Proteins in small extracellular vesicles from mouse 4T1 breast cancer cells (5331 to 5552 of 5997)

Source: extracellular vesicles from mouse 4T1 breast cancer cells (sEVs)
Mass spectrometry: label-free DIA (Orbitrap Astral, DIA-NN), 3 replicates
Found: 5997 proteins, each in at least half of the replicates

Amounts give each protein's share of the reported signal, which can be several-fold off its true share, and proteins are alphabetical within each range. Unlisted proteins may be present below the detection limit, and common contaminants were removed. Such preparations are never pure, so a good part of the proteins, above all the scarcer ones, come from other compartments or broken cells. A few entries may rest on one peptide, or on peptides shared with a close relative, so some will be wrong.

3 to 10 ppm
Gene	Accession
Abhd17c	Q8VCV1
Acad8	Q9D7B6
Acadsb	Q9DBL1
Afg2b	A0A7N9VSG0
Akap7	Q7TN79
Akr1d1	Q8VCX1
Aktip	Q64362
Ankrd40	Q5SUE8
Ankrd52	Q8BTI7
Ap1s3	Q7TN05
Ap5z1	Q3U829
Arfgef3	Q3UGY8
Arsa	P50428
Asf1a	Q9CQE6
Atp2b4	Q6Q477
B3glct	Q8BHT6
Bag4	Q8CI61
Bbox1	Q924Y0
Bud23	Q9CY21
C9orf72	Q6DFW0
Camsap3	Q80VC9
Cbr4	Q91VT4
Cep41	Q99NF3
Chaf1a	Q9QWF0
Chchd3	Q9CRB9
Cnot6	Q8K3P5
Csgalnact1	Q8BJQ9
Cxcr3	O88410
Dcbld1	Q9D4J3
Ddx24	Q9ESV0
Dennd11	Q3UHG7
Des	P31001
Dhrs4	Q99LB2
Dis3l	Q8C0S1
Dtnbp1	Q91WZ8
Echdc2	Q3TLP5
Edem3	Q2HXL6
Epb41l4a	P52963
Evc2	Q8K1G2
Faah	O08914
Faap100	A2ACJ2
Fads1	Q920L1
Fads3	Q9JJE7
Fam120c	Q8C3F2
Fancb	Q5XJY6
Fbxo11	Q7TPD1
Fbxo38	Q8BMI0
Fkbp8	O35465
Foxk1	P42128
Furin	P23188
Gab1	Q9QYY0
Galnt11	Q921L8
Gcfc2	Q8BKT3
Gemin8	Q8BHE1
Gfap	P03995
Golga1	Q9CW79
Golph3l	Q8R088
Gpatch11	Q3UFS4
Gpatch8	A2A6A1
Gpc6	Q9R087
Hdgfl2	Q3UMU9
Hebp1	Q9R257
Hmgcl	P38060
Hsbp1	Q9CQZ1
Ifit3	Q64345
Iigp1	Q9QZ85
Ikbip	Q9DBZ1
Itgb7	P26011
Jund	P15066
Klc4	Q9DBS5
Lcp2	Q60787
Leng8	Q8CBY3
Lipe	P54310
Lrig2	Q52KR2
Lrp12	Q8BUJ9
Lrrfip2	Q91WK0
Madd	Q80U28
Mamdc2	Q8CG85
Map4k3	Q99JP0
Mau2	Q9D2X5
Mcat	Q8R3F5
Micu1	Q8VCX5
Miga1	Q4QQM5
Mis12	Q9CY25
Mrpl41	Q9CQN7
Msantd2	Q6NZR2
N4bp3	Q8C7U1
Ndufa9	Q9DC69
Ndufaf7	Q9CWG8
Nelfa	Q8BG30
Nfia	Q02780
Ngdn	Q9DB96
Nos1ap	Q9D3A8
Nup210	Q9QY81
Ogfod1	Q3U0K8
Optn	Q8K3K8
Orc2	Q60862
Otud6b	Q8K2H2
P3h1	Q3V1T4
Pask	Q8CEE6
Pcbd2	Q9CZL5
Pex11b	Q9Z210
Pmm1	O35621
Ppp1r9b	Q6R891
Ptma	P26350
Ptpn13	Q64512
Pxdc1	Q8JZU6
Pym1	Q8CHP5
Rab3a	P63011
Rab40b	Q8VHP8
Rabep2	Q91WG2
Rad9a	Q9Z0F6
Rars2	Q3U186
Rbm34	Q8C5L7
Rbm43	Q99J64
Rnaseh2b	Q80ZV0
Rrn3	B2RS91
Sacs	Q9JLC8
Samd9l	Q69Z37
Scyl3	Q9DBQ7
Sdf2	Q9DCT5
Sel1l	Q9Z2G6
Setdb1	O88974
Sh2d5	Q8JZW5
Slc27a4	Q91VE0
Slc35c2	Q8VCX2
Slc66a3	Q8C6U2
Smox	Q99K82
Smpd2	O70572
Snx15	Q91WE1
Spag5	Q7TME2
St6gal1	Q64685
Stim1	P70302
Sun2	Q8BJS4
Tab3	Q571K4
Taco1	Q8K0Z7
Tagln3	Q9R1Q8
Tapt1	Q4VBD2
Tbp	P29037
Terf2	O35144
Tgfb1	P04202
Thap12	Q9CUX1
Thtpa	Q8JZL3
Tmem120a	Q8C1E7
Tmem17	Q8K0U3
Tmem184a	Q3UFJ6
Tor2a	Q8R1J9
Tprkb	Q8QZZ7
Trim72	Q1XH17
Ttc19	Q8CC21
Ttc9	Q3V038
Ube2t	Q9CQ37
Ubl7	Q91W67
Uri1	Q3TLD5
Vipas39	Q8BGQ1
Vnn1	Q9Z0K8
Wdsub1	Q9D0I6
Wnt9a	Q8R5M2
Znf687	Q9D2D7
Znrf2	Q71FD5

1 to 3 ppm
Gene	Protein id
Aven	Q9D9K3
Ccdc91	Q9D8L5
Cct6b	Q61390
Cdan1	Q8CC12
Dars2	Q8BIP0
Dennd6a	Q8BH65
Dnmt3a	O88508
Dus4l	Q32M08
Eef2k	O08796
Emc4	Q9CZX9
Ensa	P60840
Eps8l1	Q8R5F8
Ero1b	Q8R2E9
Fam20c	Q5MJS3
Ftsj3	Q9DBE9
Gpr89	Q8BS95
Gtf2e1	Q9D0D5
Hdhd3	Q9CYW4
Hdhd5	Q91WM2
Hexim1	Q8R409
Hfe	P70387
Hrh1	P70174
Hsdl2	Q2TPA8
Ift25	Q9D6H2
Irf6	P97431
Iscu	Q9D7P6
Itpripl1	A2ASA8
Kcmf1	Q80UY2
Krtcap3	Q8K177
Kyat1	Q8BTY1
Med22	Q62276
Mff	Q6PCP5
Mindy2	Q6PDI6
Mrpl23	O35972
Nop9	Q8BMC4
Os9	Q8K2C7
Ostm1	Q8BGT0
Pcca	Q91ZA3
Pdcd2	P46718
Pdp1	Q3UV70
Phykpl	Q8R1K4
Polb	Q8K409
Prkaa2	Q8BRK8
Rabac1	Q9Z0S9
Ralgps2	Q9ERD6
Rbbp6	P97868
Rc3h1	Q4VGL6
Rft1	Q8C3B8
Rrp7a	Q9D1C9
Serpinb2	P12388
Sh3bp2	Q06649
Smim12	Q78RX3
Sra1	Q80VJ2
Tdp1	Q8BJ37
Tmem168	Q91VX9
Tsc2	Q61037
Ube2f	Q9CY34
Ulk2	Q9QY01
Wdr7	Q920I9
Yy1	Q00899
Zdhhc6	Q9CPV7
Znf235	Q61116